Aimp1 – Aminoacyl tRNA synthetase complex-interacting multifunctional protein 1 in Rattus norvegicus [Q4G079]

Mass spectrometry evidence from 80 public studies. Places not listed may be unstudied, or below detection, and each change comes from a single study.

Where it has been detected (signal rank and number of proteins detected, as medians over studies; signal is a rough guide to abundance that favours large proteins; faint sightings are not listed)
  INS-1 cells	rank 260 of 5000 (1 study)
  heart primordium	rank 540 of 7200 (1 study)
  R28 cells	rank 410 of 4200 (1 study)
  NR8383 cells	rank 510 of 6000 (1 study)
  primitive heart tube	rank 610 of 7100 (1 study)
  submandibular gland	rank 580 of 4700 (1 study)
  spermatids	rank 560 of 4200 (1 study)
  INS-1E cells	rank 690 of 6300 (2 studies, 340 to 1000)
  spermatocytes	rank 600 of 4300 (1 study)
  cardiomyocytes	rank 630 of 4000 (3 studies, 570 to 640)
  astrocytes	rank 620 of 3700 (1 study)
  cultured neuronal cells	rank 840 of 6300 (1 study)
  ependymal cells	rank 360 of 1100 (1 study)
  left ventricle	rank 840 of 5400 (1 study)
  thymus	rank 740 of 3800 (1 study)
  right atrium	rank 920 of 5700 (1 study)
  bone marrow mesenchymal stromal cells	rank 1000 of 7300 (1 study)
  cardiac fibroblasts	rank 660 of 2800 (1 study)
  left atrium	rank 940 of 5600 (1 study)
  PC12 cells	rank 780 of 3700 (2 studies, 680 to 880)
  Sertoli cells	rank 860 of 4400 (1 study)
  testis	rank 860 of 4400 (2 studies, 760 to 950)
  right ventricle	rank 960 of 5300 (1 study)
  cortical neurons	rank 790 of 3300 (2 studies, 720 to 860)
  RCS cells	rank 830 of 3400 (1 study)
  atrial cardiomyocytes	rank 990 of 4400 (1 study)
  skeletal muscle	rank 880 of 3400 (1 study)
  neurointermediate lobe of pituitary	rank 1300 of 7400 (2 studies, 1200 to 1500)
  visual cortex	rank 700 of 1900 (1 study)
  trigeminal ganglion	rank 1200 of 4800 (1 study)
  cerebral cortex	rank 1100 of 3900 (1 study)
  primary hepatocytes	rank 820 of 2200 (1 study)
  lung	rank 1600 of 7600 (2 studies, 1400 to 1800)
  kidney	rank 1400 of 5100 (3 studies, 1300 to 2100)
  spinal cord	rank 1600 of 6700 (2 studies, 660 to 2500)
  glomerulus	rank 1500 of 6200 (1 study)
  cardiomyocyte-neuron co-culture	rank 1000 of 2500 (1 study)
  medial amygdala	rank 1400 of 4500 (1 study)
  liver	rank 1200 of 3500 (6 studies, 1100 to 1700)
  kidney tubules	rank 1600 of 5900 (1 study)
  heart left ventricle	rank 1300 of 3300 (4 studies, 950 to 1600)
  heart	rank 1200 of 3200 (8 studies, middle half 850 to 1700)
  oligodendrocyte precursor cells	rank 1300 of 3400 (1 study)
  ovary	rank 1100 of 2400 (1 study)
  prostate	rank 1500 of 3900 (1 study)
  hippocampus	rank 1600 of 4400 (9 studies, middle half 1300 to 1800)
  colon	rank 1000 of 1800 (1 study)
  frontal cortex	rank 1900 of 5800 (2 studies, 1400 to 2400)
  medial prefrontal cortex	rank 1800 of 4500 (1 study)
  cochlea	rank 1200 of 2000 (1 study)
  brain	rank 1600 of 3300 (5 studies, 1200 to 2500)
  neocortex	rank 1700 of 3300 (1 study)
  nucleus accumbens	rank 2800 of 5900 (2 studies, 1600 to 4000)

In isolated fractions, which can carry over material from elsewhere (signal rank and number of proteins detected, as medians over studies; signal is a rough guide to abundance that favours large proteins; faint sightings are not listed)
  INS-1E cells, cytoplasm	rank 390 of 6800 (1 study)
  cultured neuronal cells, culture medium	rank 750 of 2900 (1 study)
  L6 myoblasts, membranes	rank 1400 of 6200 (1 study)
  frontal cortex, synaptosomes	rank 1600 of 6700 (1 study)
  liver, microsomes	rank 1600 of 5400 (1 study)
  INS-1E cells, membranes	rank 2200 of 9300 (1 study)

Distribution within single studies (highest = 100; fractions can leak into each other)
  testis 100, skeletal muscle 77, kidney 60, lung 44
  tumor cell spheroids 100, angiotumoroids 78, microvascular fragment spheroids 47
  fractions of INS-1E cells: cytoplasm 100, whole 23, membranes 9, nucleus 2

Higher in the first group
  angiotumoroid (tumor cells plus microvascular fragments) vs microvascular fragment spheroid — angiotumoroids of primary rat breast tumor cells co-cultured with adipose-derived microvascular fragments in low-attachment culture vs spheroids of rat adipose-derived microvascular fragments grown in low-attachment culture — 1.6-fold (n=4)
  thapsigargin 200 nM (16 h) vs untreated — rat INS-1E insulinoma cells — 2.7-fold (n=2)
  thapsigargin 200 nM (24 h) vs untreated — rat INS-1E insulinoma cells — 2.5-fold (n=2)
  7-day myotubes vs undifferentiated myoblasts — membrane-enriched fraction of rat L6 myoblast cell line differentiated into myotubes — 1.5-fold (n=3)

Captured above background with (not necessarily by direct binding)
  AKAP2 immunoprecipitation vs control IgG — anti-AKAP2 immunoprecipitations from primary rat cardiac fibroblasts — 2.6-fold (n=3)

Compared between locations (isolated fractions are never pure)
  cytoplasm vs total lysate — Rattus norvegicus INS-1E cells — 3-fold higher (n=3)
  membrane fraction vs total lysate — Rattus norvegicus INS-1E cells — 3-fold lower (n=3)
  nucleus vs total lysate — Rattus norvegicus INS-1E cells — 11-fold lower (n=3)
  testis vs kidney — Rattus norvegicus — 1.7-fold higher (n=4)